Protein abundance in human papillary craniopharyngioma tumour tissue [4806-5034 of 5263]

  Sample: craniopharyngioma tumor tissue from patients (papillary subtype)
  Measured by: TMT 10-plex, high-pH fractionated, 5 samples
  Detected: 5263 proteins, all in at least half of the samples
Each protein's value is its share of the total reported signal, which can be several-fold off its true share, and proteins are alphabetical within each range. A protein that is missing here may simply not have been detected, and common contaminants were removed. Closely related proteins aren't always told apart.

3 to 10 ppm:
  GCT-A9 light chain variable region (A0A125QYY5)
  Cofactor required for Sp1 transcriptional activation subunit 6 (A0A1W2PRB8)
  cDNA FLJ77844, highly similar to Homo sapiens TNFAIP3 interacting protein 1, mRNA (A8K4N4)
  cDNA FLJ77656, highly similar to Homo sapiens UV radiation resistance associated gene (UVRAG), mRNA (A8K4P6)
  cDNA FLJ75087, highly similar to Homo sapiens sarcosine dehydrogenase (SARDH), mRNA (A8K596)
  cDNA FLJ78669, highly similar to Homo sapiens tetratricopeptide repeat domain 21B (TTC21B), mRNA (A8KA77)
  ACOT8
  ACP3
  ANKRD17
  ANXA8L1
  ARG2
  BPI fold-containing family B member 1 (B2R7Z6)
  Malic enzyme (B2R995)
  cDNA, FLJ96197, highly similar to Homo sapiens connective tissue growth factor (CTGF), mRNA (B2RCP7)
  cDNA, FLJ95000, highly similar to Homo sapiens c-mer proto-oncogene tyrosine kinase (MERTK), mRNA (B2RE75)
  B3GNT9
  cDNA FLJ41607 fis, clone CTONG3001370, highly similar to Homo sapiens alpha-2-macroglobulin-like 1 (A2ML1), mRNA (B3KVV6)
  cDNA FLJ52545, highly similar to Dickkopf-related protein 3 (B4DID6)
  cDNA FLJ53012, highly similar to Tubulin beta-7 chain (B4DMJ5)
  cDNA FLJ59642, highly similar to Supervillin (B4DZ11)
  cDNA FLJ54226, highly similar to Transmembrane protein 9 (B4E1H4)
  cDNA FLJ54713, highly similar to Gephyrin (B7Z2B5)
  cDNA FLJ55296, highly similar to Homo sapiens WD repeat domain 42A (WDR42A), mRNA (B7Z2P6)
  cDNA FLJ61655, highly similar to Phosphorylated CTD-interacting factor 1 (B7Z5U5)
  BBS9
  BCL2L11
  BIN2
  BOLA2
  BSCL2
  BTF3
  C3orf38
  CA12
  CAMK1D
  CAMLG
  CCDC88A
  CCT3
  CD8A
  CEMIP
  CHD3
  CLUH
  CMPK2
  COG3
  CRLF3
  DAGLB
  DCAF13
  DKFZP779L1558
  DNAJC6
  DPH6
  DYNC2H1
  ECSIT
  ELP4
  FAM83B
  GALNT10
  GGA1
  GPKOW
  GPR180
  GYPA
  GYPC
  GZMH
  HAT1
  HPCAL4
  HPR
  HSF1
  IFITM3
  IFT70A
  IFT74
  IGFBP6
  IMP4
  INTS7
  IRAG1
  KEAP1
  KIF16B
  LOC285513
  LPXN
  MAD1L1
  MAFK
  MAGED4
  MAP1LC3A
  MAU2
  MAZ
  MID1
  MMP24OS
  MYO5C
  NARG1L
  NCKIPSD
  NDUFAF1
  NOSTRIN
  NRDC
  NSD3
  NTRK2
  Immunoglobulin gamma-1 heavy chain (P0DOX5)
  PHGDHL1
  PIGN
  PIP4P2
  PLEKHA6
  PLXNA2
  POMC
  POMT1
  PPM1A
  PPP3CC
  PTRH1
  PYM1
  Calponin (Q53FP8)
  RASA1
  RASA3
  RASA4
  RAVER1
  RBCK1
  RBFOX1
  RETREG2
  RIN3
  RNASEK-C17orf49
  RPL26L1
  RPP25L
  RRM1
  SLC6A17
  SNX25
  STRN4
  STS
  TCEAL4
  TDRD7
  TMC6
  TRAFD1
  TRAPPC13
  TRMU
  TSSC4
  TTYH3
  UBE4B
  USP4
  Histone H2A (V9GZN0)
  VCPIP1
  VIRMA
  VNN2
  ZC3H7B
  ZDHHC20
  ZFYVE26

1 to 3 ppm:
  MS-A1 light chain variable region (A0A109PSY4)
  PHD finger protein 1 (A0A140VJR4)
  General transcription and DNA repair factor IIH helicase/translocase subunit XPB (A8K359)
  cDNA FLJ75337 (A8K4P8)
  cDNA FLJ77399, highly similar to Homo sapiens cofactor required for Sp1 transcriptional activation, subunit 2, 150kDa (CRSP2), mRNA (A8KAK5)
  ACBD5
  ACSL5
  ACSS2
  AGR3
  ANKIB1
  cDNA, FLJ95528, highly similar to Homo sapiens catenin (cadherin-associated protein), alpha-like 1 (CTNNAL1), mRNA (B2RBI4)
  cDNA, FLJ96012, highly similar to Homo sapiens interferon regulatory factor 2 binding protein 1 (IRF2BP1), mRNA (B2RCD8)
  cDNA FLJ14522 fis, clone NT2RM1000883, highly similar to Homo sapiens nischarin (NISCH), mRNA (B3KNF9)
  cDNA FLJ36730 fis, clone UTERU2012610, highly similar to Peroxisomal multifunctional enzyme type 2 (B3KSP2)
  cDNA FLJ61309, highly similar to Laminin beta-3 chain (B4DL55)
  Distal membrane-arm assembly complex protein 2 (B4DNR0)
  Protein YIPF (B7Z6F5)
  BORCS6
  BRD2
  BUD23
  C1orf43
  CACNA2D2
  CDC23
  CHRD
  CXCL12
  DCUN1D3
  DNAJB12
  Rap guanine nucleotide exchange factor 6 (E9PCH4)
  EDARADD
  EIF2D
  FBXO44
  FCGR3B
  GALNS
  GANAB
  GASK1B
  GCC1
  hCG_1642326
  hCG_2042749
  hCG_38636
  HECTD4
  HOOK1
  HSCB
  LOC92689
  MAP2K1
  MAP3K4
  MLF2
  MPHOSPH10
  MSH3
  MSI1
  NBEAL2
  NGEF
  PDGFD
  PFKFB3
  PIK3C2A
  PLCG1
  PLCXD3
  POTEF
  PPP1R12B
  PRKAG2
  PXYLP1
  cDNA FLJ46809 fis, clone TRACH3035451 (Q6ZQY1)
  RAC3
  RASSF4
  RBBP9
  REPS1
  RHBDF2
  RUFY2
  SARG
  SBSPON
  SELENOO
  SLC25A18
  SLC4A7
  SLIT2
  SMC6
  SMG8
  STC2
  STK25
  STX11
  TBCD
  THBS3
  TMEM132A
  TNIK
  TPST1
  TRAF2
  TRIM6-TRIM34
  TROPH
  TTC7B
  TUBB2C
  UBE2O
  WDR41
  ZFYVE1
  ZNF260
  ZNF384